## APZ42_033976 – Carboxypeptidase B in Daphnia magna [A0A164KJI1]

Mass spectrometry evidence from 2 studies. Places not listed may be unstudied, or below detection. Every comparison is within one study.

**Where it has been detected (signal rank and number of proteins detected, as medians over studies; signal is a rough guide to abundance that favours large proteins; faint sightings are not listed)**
- gut	#370 of 5000 (1 study)
- whole organism	#310 of 2300 (1 study)
- whole body	#490 of 4400 (1 study)